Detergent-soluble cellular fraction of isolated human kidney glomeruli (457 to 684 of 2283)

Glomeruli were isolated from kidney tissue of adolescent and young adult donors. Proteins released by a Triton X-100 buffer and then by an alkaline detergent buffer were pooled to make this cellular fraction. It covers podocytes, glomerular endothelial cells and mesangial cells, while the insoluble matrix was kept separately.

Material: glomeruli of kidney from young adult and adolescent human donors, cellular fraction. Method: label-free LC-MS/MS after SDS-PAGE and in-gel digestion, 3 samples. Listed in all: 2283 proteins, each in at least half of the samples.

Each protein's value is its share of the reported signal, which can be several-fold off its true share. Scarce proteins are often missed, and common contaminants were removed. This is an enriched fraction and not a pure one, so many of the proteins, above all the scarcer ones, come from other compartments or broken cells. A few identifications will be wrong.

| Gene | Accession | Description | Amount (%) | Known location |
| --- | --- | --- | --- | --- |
| NDRG1 | Q597H1 | Transformation-related protein 14 | 0.038 |  |
| ABHD10 | Q9NUJ1 | Palmitoyl-protein thioesterase ABHD10, mitochondrial | 0.038 | mitochondrion |
| ACO1 | P21399 | Cytoplasmic aconitate hydratase | 0.038 | cytoplasm and cytosol |
| PBLD | P30039 | Phenazine biosynthesis-like domain-containing protein | 0.038 |  |
| ARL8B | Q9NVJ2 | ADP-ribosylation factor-like protein 8B | 0.038 | late endosome membrane and lysosome |
| FECH | Q7KZA3 | ferrochelatase | 0.038 |  |
| IGF2R | P11717 | Cation-independent mannose-6-phosphate receptor | 0.038 | Golgi and endosome membrane |
| PRODH2 | Q9UF12 | Hydroxyproline dehydrogenase | 0.038 |  |
| C21orf33 | A0A0B4J2D5 | Uncharacterized protein | 0.037 |  |
| ERP29 | P30040 | Endoplasmic reticulum resident protein 29 | 0.037 | endoplasmic reticulum and melanosome |
| SCCPDH | Q8NBX0 | Saccharopine dehydrogenase-like oxidoreductase | 0.037 |  |
| LRP1 | Q07954 | Prolow-density lipoprotein receptor-related protein 1 | 0.037 | cell membrane and membrane |
| C3 | P01024 | Complement C3 | 0.037 | secreted and cell surface |
| ACSF2 | E9PF16 | Acyl-CoA synthetase family member 2, mitochondrial | 0.037 |  |
| HSDL2 | Q6YN16 | Hydroxysteroid dehydrogenase-like protein 2 | 0.037 | peroxisome and mitochondrion |
| LAMP2 | P13473 | Lysosome-associated membrane glycoprotein 2 | 0.037 | lysosome and endosome membrane |
| RAC1 | P63000 | Ras-related C3 botulinum toxin substrate 1 | 0.037 | cell membrane and melanosome |
| RPLP0 | P05388 | Large ribosomal subunit protein uL10 | 0.037 | nucleus and cytoplasm |
| IQGAP2 | Q13576 | Ras GTPase-activating-like protein IQGAP2 | 0.036 |  |
| CD63 | W6A4U0 | tetraspanin | 0.036 |  |
| SCP2 | B2R761 | cDNA, FLJ93299, highly similar to Homo sapiens sterol carrier protein 2 (SCP2), mRNA | 0.036 |  |
| VTN | P04004 | Vitronectin | 0.036 | secreted and extracellular space |
| SSR1 | P43307 | Translocon-associated protein subunit alpha | 0.036 | endoplasmic reticulum |
| MLEC | Q14165 | Malectin | 0.036 | endoplasmic reticulum |
| CCT8 | P50990 | T-complex protein 1 subunit theta | 0.036 | cytoplasm and cytoskeleton |
| LONP1 | Q2VPA0 | Lon protease homolog | 0.036 |  |
| TST | Q53EW8 | sulfurtransferase | 0.036 |  |
| ILVBL | A1L0T0 | 2-hydroxyacyl-CoA lyase 2 | 0.036 | endoplasmic reticulum |
| GLYAT | Q6IB77 | Glycine N-acyltransferase | 0.035 | mitochondrion |
| KRT18 | P05783 | Keratin, type I cytoskeletal 18 | 0.035 | nucleus and cytoplasm |
| CYP4A11 | Q02928 | Cytochrome P450 4A11 | 0.035 | endoplasmic reticulum and microsome membrane |
| ACOT9 | Q9Y305 | Acyl-coenzyme A thioesterase 9, mitochondrial | 0.035 | mitochondrion |
| TMX1 | Q9H3N1 | Thioredoxin-related transmembrane protein 1 | 0.035 | endoplasmic reticulum and mitochondrion |
| NDUFB4 | O95168 | NADH dehydrogenase [ubiquinone] 1 beta subcomplex subunit 4 | 0.035 | mitochondrion |
| CHCHD3 | Q9NX63 | MICOS complex subunit MIC19 | 0.035 | mitochondrion and cytoplasm |
| C1QBP | A8K651 | cDNA FLJ75700, highly similar to Homo sapiens complement component 1, q subcomponent binding protein (C1QBP), nuclear gene encoding mitochondrial protein, mRNA | 0.035 |  |
| TXN | P10599 | Thioredoxin | 0.035 | nucleus and cytoplasm |
| CAV1 | Q03135 | Caveolin-1 | 0.035 | Golgi and cell membrane |
| CYP20A1 | Q6UW02 | Cytochrome P450 20A1 | 0.035 | membrane |
| PLPP3 | O14495 | Phospholipid phosphatase 3 | 0.035 | cell membrane and basolateral cell membrane |
| PNP | Q8N7G1 | purine nucleoside phosphorylase | 0.035 |  |
| GOT1 | P17174 | Aspartate aminotransferase, cytoplasmic | 0.034 | cytoplasm |
| CAP1 | B4DI38 | Adenylyl cyclase-associated protein | 0.034 |  |
| CAPZB | B2R7T8 | cDNA, FLJ93598, highly similar to Homo sapiens capping protein (actin filament) muscle Z-line, beta (CAPZB), mRNA | 0.034 |  |
| ECI2 | A0A0C4DGA2 | Enoyl-CoA delta isomerase 2, mitochondrial | 0.034 |  |
| ERGIC1 | Q969X5 | Endoplasmic reticulum-Golgi intermediate compartment protein 1 | 0.034 | endoplasmic reticulum and Golgi |
| BSG | B4DY23 | cDNA FLJ61188, highly similar to Basigin | 0.034 |  |
| CDIPT | B3KY94 | CDP-diacylglycerol--inositol 3-phosphatidyltransferase | 0.033 |  |
| HACD3 | Q9P035 | Very-long-chain (3R)-3-hydroxyacyl-CoA dehydratase 3 | 0.033 | endoplasmic reticulum |
| GIMAP1 | Q8WWP7 | GTPase IMAP family member 1 | 0.033 | endoplasmic reticulum and Golgi |
| TMED2 | B4DP27 | cDNA FLJ52153, highly similar to Transmembrane emp24 domain-containing protein 2 | 0.032 |  |
| NDUFA5 | Q16718 | NADH dehydrogenase [ubiquinone] 1 alpha subcomplex subunit 5 | 0.032 | mitochondrion |
| SPCS3 | D3DP46 | signal peptidase complex subunit 3 homolog (S. cerevisiae), isoform CRA_a | 0.032 |  |
| CPNE8 | Q86YQ8 | Copine-8 | 0.032 |  |
| MCCC2 | Q9HCC0 | Methylcrotonoyl-CoA carboxylase beta chain, mitochondrial | 0.032 | mitochondrion |
| PSAT1 | Q9Y617 | Phosphoserine aminotransferase | 0.032 |  |
| SORD | V9HW89 | Epididymis secretory sperm binding protein Li 95n | 0.032 |  |
| RALB | P11234 | Ras-related protein Ral-B | 0.032 | cell membrane and midbody |
| TM9SF3 | Q9HD45 | Transmembrane 9 superfamily member 3 | 0.032 | membrane |
| RAB14 | P61106 | Ras-related protein Rab-14 | 0.031 | recycling endosome and early endosome membrane |
| ATP1A2 | B1AKY9 | Sodium/potassium-transporting ATPase subunit alpha | 0.031 |  |
| PTGES2 | Q9H7Z7 | Prostaglandin E synthase 2 | 0.031 | Golgi and cytoplasm |
| SUN1 | H0Y742 | SUN domain-containing protein 1 | 0.031 |  |
| RAB10 | P61026 | Ras-related protein Rab-10 | 0.031 | cytoplasmic vesicle membrane and Golgi |
| SFPQ | Q9BSV4 | SFPQ protein | 0.031 |  |
| SLC4A4 | Q9Y6R1 | Electrogenic sodium bicarbonate cotransporter 1 | 0.031 | basolateral cell membrane and cell membrane |
| GNAQ | P50148 | Guanine nucleotide-binding protein G(q) subunit alpha | 0.031 | cell membrane and Golgi |
| C9 | A0A024R035 | Complement component 9, isoform CRA_a | 0.031 |  |
| CSPG4 | Q6UVK1 | Chondroitin sulfate proteoglycan 4 | 0.031 | cell membrane and apical cell membrane |
| NDUFB7 | P17568 | NADH dehydrogenase [ubiquinone] 1 beta subcomplex subunit 7 | 0.03 | mitochondrion |
| DMGDH | Q9UI17 | Dimethylglycine dehydrogenase, mitochondrial | 0.03 | mitochondrion |
| PLPP1 | O14494 | Phospholipid phosphatase 1 | 0.03 | cell membrane and apical cell membrane |
| DHX9 | Q08211 | ATP-dependent RNA helicase A | 0.03 | nucleus and nucleoplasm |
| A2M | P01023 | Alpha-2-macroglobulin | 0.03 | secreted |
| ND5 | G9IE74 | NADH-ubiquinone oxidoreductase chain 5 | 0.03 |  |
| ACTR2 | P61160 | Actin-related protein 2 | 0.03 | cytoplasm and cytoskeleton |
| TOMM70 | O94826 | Mitochondrial import receptor subunit TOM70 | 0.03 | mitochondrion |
| LGALS3BP | Q08380 | Galectin-3-binding protein | 0.029 | secreted and extracellular space |
| CEACAM1 | P13688 | Cell adhesion molecule CEACAM1 | 0.029 | cell membrane and lateral cell membrane |
| SEC11A | H0YNG3 | Signal peptidase complex catalytic subunit SEC11 | 0.029 |  |
| PLSCR1 | O15162 | Phospholipid scramblase 1 | 0.029 | cell membrane and nucleus |
| TUBB4B | Q8IWP6 | tubulin beta chain | 0.029 |  |
| LGALS3 | Q59FR8 | Galectin | 0.029 |  |
| OXCT1 | P55809 | Succinyl-CoA:3-ketoacid coenzyme A transferase 1, mitochondrial | 0.029 | mitochondrion |
| FBN1 | P35555 | Fibrillin-1 | 0.029 | secreted and extracellular space |
| SYNJ2BP | P57105 | Synaptojanin-2-binding protein | 0.029 | mitochondrion |
| TNS2 | Q63HR2 | Tensin-2 | 0.029 | cell junction and focal adhesion |
| ANXA11 | P50995 | Annexin A11 | 0.029 | cytoplasm and melanosome |
| YWHAQ | P27348 | 14-3-3 protein theta | 0.029 | cytoplasm |
| ATP6V0D1 | F5GYQ1 | V-type proton ATPase subunit | 0.029 |  |
| QDPR | P09417 | Dihydropteridine reductase | 0.029 |  |
| ATP6V1H | Q9UI12 | V-type proton ATPase subunit H | 0.029 | cytoplasmic vesicle and clathrin-coated vesicle membrane |
| NDUFA6 | P56556 | NADH dehydrogenase [ubiquinone] 1 alpha subcomplex subunit 6 | 0.028 | mitochondrion |
| AHNAK | Q09666 | Neuroblast differentiation-associated protein AHNAK | 0.028 | nucleus |
| ACOT1 | A1L172 | acyl-CoA thioesterase 1 | 0.028 |  |
| COL6A1 | A0A087X0S5 | Collagen alpha-1(VI) chain | 0.028 |  |
| CCT2 | P78371 | T-complex protein 1 subunit beta | 0.028 | cytoplasm |
| RDX | P35241 | Radixin | 0.028 | cell membrane and cytoplasm |
| ATP6V1E1 | P36543 | V-type proton ATPase subunit E 1 | 0.028 | apical cell membrane and cytoplasmic vesicle |
| NRM | Q8IXM6 | Nurim | 0.028 | nucleus |
| AK4 | P27144 | Adenylate kinase 4, mitochondrial | 0.028 | mitochondrion |
| S100A8 | P05109 | Protein S100-A8 | 0.028 | secreted and cytoplasm |
| MVP | Q14764 | Major vault protein | 0.028 | cytoplasm and nucleus |
| A0A087WUX8 | A0A087WUX8 | MICOS complex subunit | 0.028 |  |
| ARPC2 | O15144 | Actin-related protein 2/3 complex subunit 2 | 0.028 | cytoplasm and cytoskeleton |
| WDR1 | Q53GN4 | WD repeat domain 1, isoform CRA_a | 0.028 |  |
| ECHDC3 | A0A140VKF9 | testis tissue sperm-binding protein Li 76m | 0.027 |  |
| PC | P11498 | Pyruvate carboxylase, mitochondrial | 0.027 | mitochondrion |
| TCP1 | P17987 | T-complex protein 1 subunit alpha | 0.027 | cytoplasm and cytosol |
| CYB5B | O43169 | Cytochrome b5 type B | 0.027 | mitochondrion |
| GNG12 | Q9UBI6 | Guanine nucleotide-binding protein G(I)/G(S)/G(O) subunit gamma-12 | 0.027 | cell membrane |
| GSTM3 | P21266 | Glutathione S-transferase Mu 3 | 0.027 | cytoplasm |
| NDUFB8 | O95169 | NADH dehydrogenase [ubiquinone] 1 beta subcomplex subunit 8, mitochondrial | 0.027 | mitochondrion |
| ARPC4 | P59998 | Actin-related protein 2/3 complex subunit 4 | 0.027 | cytoplasm and cytoskeleton |
| ACSL3 | B2RBE0 | cDNA, FLJ95462, highly similar to Homo sapiens fatty-acid-Coenzyme A ligase, long-chain 3 (FACL3),mRNA | 0.027 |  |
| DHRS4 | Q9BTZ2 | Dehydrogenase/reductase SDR family member 4 | 0.027 | peroxisome and nucleus |
| FERMT2 | Q96AC1 | Fermitin family homolog 2 | 0.027 | cytoplasm and cell cortex |
| GPR116 | A8K0D8 | cDNA FLJ75412, highly similar to Homo sapiens G protein-coupled receptor 116 (GPR116), mRNA | 0.027 |  |
| CCDC47 | Q96A33 | PAT complex subunit CCDC47 | 0.027 | endoplasmic reticulum and rough endoplasmic reticulum membrane |
| ACOX1 | Q15067 | Peroxisomal acyl-coenzyme A oxidase 1 | 0.027 | peroxisome |
| CAPNS1 | P04632 | Calpain small subunit 1 | 0.026 | cytoplasm and cell membrane |
| TSPAN4 | E9PN41 | Tetraspanin-4 | 0.026 |  |
| LAMB1 | P07942 | Laminin subunit beta-1 | 0.026 | secreted and extracellular space |
| FTH1 | Q6NS36 | ferritin | 0.026 |  |
| TUBA4A | P68366 | Tubulin alpha-4A chain | 0.026 | cytoplasm and cytoskeleton |
| UNQ5809 | Q6UWH2 | Succinate dehydrogenase [ubiquinone] cytochrome b small subunit | 0.026 |  |
| FAH | P16930 | Fumarylacetoacetase | 0.026 |  |
| COL4A1 | P02462 | Collagen alpha-1(IV) chain | 0.026 | secreted and extracellular space |
| DDAH1 | O94760 | N(G),N(G)-dimethylarginine dimethylaminohydrolase 1 | 0.026 |  |
| TAGLN | Q01995 | Transgelin | 0.026 | cytoplasm |
| CAPN1 | P07384 | Calpain-1 catalytic subunit | 0.026 | cytoplasm and cell membrane |
| DBT | P11182 | Lipoamide acyltransferase component of branched-chain alpha-keto acid dehydrogenase complex, mitochondrial | 0.026 | mitochondrion |
| DAD1 | F5GXX5 | Dolichyl-diphosphooligosaccharide--protein glycosyltransferase subunit DAD1 | 0.026 |  |
| MTX2 | B7Z9F3 | cDNA, FLJ78817, highly similar to Metaxin-2 | 0.026 |  |
| COX3 | A0A0Y0LWT9 | Cytochrome c oxidase subunit 3 | 0.025 |  |
| COX1 | G9LKS5 | Cytochrome c oxidase subunit 1 | 0.025 |  |
| MTCH1 | A4FVA6 | MTCH1 protein | 0.025 |  |
| HSD17B11 | Q8NBQ5 | Estradiol 17-beta-dehydrogenase 11 | 0.025 | endoplasmic reticulum and lipid droplet |
| TKT | P29401 | Transketolase | 0.025 |  |
| AUH | Q13825 | Methylglutaconyl-CoA hydratase, mitochondrial | 0.025 | mitochondrion |
| PSMA4 | P25789 | Proteasome subunit alpha type-4 | 0.025 | cytoplasm and nucleus |
| CAPN2 | P17655 | Calpain-2 catalytic subunit | 0.025 | cytoplasm and cell membrane |
| SLC27A2 | O14975 | Long-chain fatty acid transport protein 2 | 0.025 | endoplasmic reticulum and peroxisome |
| NDUFB3 | O43676 | NADH dehydrogenase [ubiquinone] 1 beta subcomplex subunit 3 | 0.025 | mitochondrion |
| CCT4 | P50991 | T-complex protein 1 subunit delta | 0.025 | cytoplasm and melanosome |
| PEPD | P12955 | Xaa-Pro dipeptidase | 0.025 |  |
| AP2A2 | A0A0G2JS82 | AP-2 complex subunit alpha-2 | 0.025 |  |
| NIPSNAP2 | O75323 | Protein NipSnap homolog 2 | 0.025 | mitochondrion |
| EMC1 | Q8N766 | ER membrane protein complex subunit 1 | 0.025 | endoplasmic reticulum |
| OCIAD1 | Q9NX40 | OCIA domain-containing protein 1 | 0.025 | endosome |
| CRYL1 | Q9Y2S2 | Lambda-crystallin homolog | 0.024 | cytoplasm |
| ADH5 | Q5U043 | S-(hydroxymethyl)glutathione dehydrogenase | 0.024 |  |
| NONO | A8K525 | cDNA FLJ76817, highly similar to Homo sapiens non-POU domain containing, octamer-binding (NONO), mRNA | 0.024 |  |
| TMEM245 | Q9H330 | Transmembrane protein 245 | 0.024 | membrane |
| GHITM | B4DSV8 | cDNA FLJ54146, highly similar to Growth hormone-inducible transmembrane protein | 0.024 |  |
| F11R | Q9Y624 | Junctional adhesion molecule A | 0.024 | cell junction and tight junction |
| DPP6 | A7E2E4 | Dipeptidyl-peptidase 6 | 0.024 |  |
| ITGA5 | A8K6A5 | cDNA FLJ77742, highly similar to Homo sapiens integrin, alpha 5 (fibronectin receptor, alpha polypeptide), mRNA | 0.024 |  |
| TGFB1I1 | O43294 | Transforming growth factor beta-1-induced transcript 1 protein | 0.024 | cell junction and focal adhesion |
| CLIC1 | A0A1U9X8Y4 | chloride intracellular channel protein | 0.024 |  |
| TMED4 | Q7Z7H5 | Transmembrane emp24 domain-containing protein 4 | 0.024 | endoplasmic reticulum |
| ABCD3 | B4DL07 | cDNA FLJ53353, highly similar to ATP-binding cassette sub-family D member 3 | 0.024 |  |
| RTN4 | Q9NQC3 | Reticulon-4 | 0.024 | endoplasmic reticulum and cell membrane |
| CLU | P10909 | Clusterin | 0.024 | secreted and cytoplasm |
| PVRL2 | Q9UEI6 | Polio virus related protein 2, alpha isoform | 0.024 |  |
| CLIC5 | Q9NZA1 | Chloride intracellular channel protein 5 | 0.024 | cytoplasm and cytoskeleton |
| PLP2 | Q04941 | Proteolipid protein 2 | 0.024 | membrane |
| ZMPSTE24 | O75844 | CAAX prenyl protease 1 homolog | 0.023 | endoplasmic reticulum and nucleus |
| MIF | P14174 | Macrophage migration inhibitory factor | 0.023 | secreted and cytoplasm |
| CES2 | O00748 | Cocaine esterase | 0.023 | endoplasmic reticulum |
| ANXA7 | B4DT77 | Annexin | 0.023 |  |
| MGST1 | P10620 | Microsomal glutathione S-transferase 1 | 0.023 | endoplasmic reticulum and mitochondrion |
| GSR | P00390 | Glutathione reductase, mitochondrial | 0.023 | mitochondrion and cytoplasm |
| NDUFA7 | Q32Q14 | NDUFA7 protein | 0.023 |  |
| COPA | P53621 | Coatomer subunit alpha | 0.023 | cytoplasm and Golgi |
| TM9SF2 | Q99805 | Transmembrane 9 superfamily member 2 | 0.023 | endosome membrane and Golgi |
| PSME1 | Q06323 | Proteasome activator complex subunit 1 | 0.023 |  |
| LNPEP | B2RAK1 | cDNA, FLJ94965, highly similar to Homo sapiens leucyl/cystinyl aminopeptidase (LNPEP), mRNA | 0.023 |  |
| NPTN | Q9Y639 | Neuroplastin | 0.023 | cell membrane and postsynaptic density |
| THSD7A | Q9UPZ6 | Thrombospondin type-1 domain-containing protein 7A | 0.023 | cell membrane and cell projection |
| TPM4 | P67936 | Tropomyosin alpha-4 chain | 0.023 | cytoplasm and cytoskeleton |
| HOGA1 | Q86XE5 | 4-hydroxy-2-oxoglutarate aldolase, mitochondrial | 0.023 | mitochondrion |
| PLGRKT | Q9HBL7 | Plasminogen receptor (KT) | 0.023 | cell membrane |
| PCK1 | P35558 | Phosphoenolpyruvate carboxykinase, cytosolic [GTP] | 0.023 | cytoplasm and cytosol |
| RBP4 | Q5VY30 | retinol binding protein 4, plasma, isoform CRA_b | 0.022 |  |
| C19orf70 | A0A140TA86 | MICOS complex subunit MIC13 | 0.022 |  |
| ESAM | Q96AP7 | Endothelial cell-selective adhesion molecule | 0.022 | cell junction and adherens junction |
| IQGAP1 | A4QPB0 | IQ motif containing GTPase activating protein 1 | 0.022 |  |
| DNAJC11 | B4DPK2 | cDNA FLJ59729, highly similar to DnaJ homolog subfamily C member 11 | 0.022 |  |
| TSPAN7 | Q7Z3Z6 | tetraspanin | 0.022 |  |
| ND1 | A0S8J7 | NADH-ubiquinone oxidoreductase chain 1 | 0.022 |  |
| COL4A2 | P08572 | Collagen alpha-2(IV) chain | 0.022 | secreted and extracellular space |
| OGDHL | Q9ULD0 | 2-oxoglutarate dehydrogenase-like, mitochondrial | 0.022 | mitochondrion |
| SLC13A3 | B4DF27 | cDNA FLJ59488, highly similar to Solute carrier family 13 member 3 | 0.022 |  |
| CCT6A | B2R9K8 | cDNA, FLJ94440, highly similar to Homo sapiens chaperonin containing TCP1, subunit 6A (zeta 1)(CCT6A), mRNA | 0.022 |  |
| PRDX4 | Q13162 | Peroxiredoxin-4 | 0.022 | cytoplasm and endoplasmic reticulum |
| ANXA1 | P04083 | Annexin A1 | 0.022 | nucleus and cytoplasm |
| ND4 | E2J0J0 | NADH-ubiquinone oxidoreductase chain 4 | 0.022 |  |
| ABHD14B | B4DNR3 | cDNA FLJ52710, highly similar to Abhydrolase domain-containing protein 14B | 0.022 |  |
| ILK | A0A0A0MTH3 | Integrin-linked protein kinase | 0.022 |  |
| IGSF8 | Q969P0 | Immunoglobulin superfamily member 8 | 0.022 | cell membrane |
| ITGB5 | P18084 | Integrin beta-5 | 0.022 | cell membrane |
| CLIC4 | B4DWC4 | chloride intracellular channel protein | 0.022 |  |
| GGH | Q92820 | Gamma-glutamyl hydrolase | 0.022 | secreted and extracellular space |
| ATP1B3 | P54709 | Sodium/potassium-transporting ATPase subunit beta-3 | 0.022 | apical cell membrane and basolateral cell membrane |
| M6PR | Q6I9U3 | M6pr protein | 0.021 |  |
| TIMM50 | Q3ZCQ8 | Mitochondrial import inner membrane translocase subunit TIM50 | 0.021 | mitochondrion and nucleus |
| CERS2 | Q5SZE1 | Ceramide synthase 2 | 0.021 |  |
| PDCD6 | O75340 | Programmed cell death protein 6 | 0.021 | endoplasmic reticulum and cytoplasmic vesicle |
| SRPRB | Q9Y5M8 | Signal recognition particle receptor subunit beta | 0.021 | endoplasmic reticulum |
| STING1 | Q86WV6 | Stimulator of interferon genes protein | 0.021 | endoplasmic reticulum and cytoplasm |
| VPS35 | Q96QK1 | Vacuolar protein sorting-associated protein 35 | 0.021 | cytoplasm and membrane |
| SHMT2 | P34897 | Serine hydroxymethyltransferase, mitochondrial | 0.021 | mitochondrion and cytoplasm |
| POR | Q59ED7 | Uncharacterized protein | 0.021 |  |
| ATP5F1EP2 | Q5VTU8 | ATP synthase subunit epsilon-like protein, mitochondrial | 0.021 | mitochondrion |
| AKR7A2 | O43488 | Aflatoxin B1 aldehyde reductase member 2 | 0.021 | mitochondrion and Golgi |
| TGM2 | P21980 | Protein-glutamine gamma-glutamyltransferase 2 | 0.021 | cytoplasm and cytosol |
| STT3B | Q8TCJ2 | Dolichyl-diphosphooligosaccharide--protein glycosyltransferase subunit STT3B | 0.02 | endoplasmic reticulum |
| ATP13A1 | Q9HD20 | Endoplasmic reticulum transmembrane helix translocase | 0.02 | endoplasmic reticulum |
| ITPR1 | Q14643 | Inositol 1,4,5-trisphosphate-gated calcium channel ITPR1 | 0.02 | endoplasmic reticulum and cytoplasmic vesicle |
| PTGR1 | Q14914 | Prostaglandin reductase 1 | 0.02 | cytoplasm |
| EHD4 | Q9H223 | EH domain-containing protein 4 | 0.02 | early endosome membrane and recycling endosome membrane |
| MCAM | B2R642 | cDNA, FLJ92775, highly similar to Homo sapiens melanoma cell adhesion molecule (MCAM), mRNA | 0.02 |  |
| NDUFB11 | Q7Z4X2 | neuronal protein | 0.02 |  |
| CHDH | Q8NE62 | Choline dehydrogenase, mitochondrial | 0.02 | mitochondrion |
| RNH1 | P13489 | Ribonuclease inhibitor | 0.02 | cytoplasm and nucleus |
| HM13 | Q8TCT9 | Signal peptide peptidase | 0.02 | endoplasmic reticulum and membrane |
| RAB6A | Q6FGX3 | RAB6A protein | 0.02 |  |